# Staphylococcus aureus SAUSA300_1216 – Cardiolipin synthase

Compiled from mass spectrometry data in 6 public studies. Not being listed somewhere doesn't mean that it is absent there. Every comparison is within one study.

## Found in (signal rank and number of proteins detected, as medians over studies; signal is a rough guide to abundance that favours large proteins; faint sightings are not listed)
cultured cells [no. 750 of 1700 (4 studies, 300 to 1000)]

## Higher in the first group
Staphylococcus aureus USA300 JE2 cultures in BHI broth | cefazolin (16 µg/mL) vs untreated | 1.9× (n=3)
Staphylococcus aureus JE2 (MRSA) cultures grown on agar | growth on bovine serum vs growth on BHI | 3.3× (n=5)
Staphylococcus aureus JE2 (MRSA) cultures grown on agar | growth in milk vs growth on BHI | 3× (n=5)

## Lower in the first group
Staphylococcus aureus USA300 Lac (JE2) cells | 6 µM L15 (5 h) vs DMSO | 1.8× (n=4)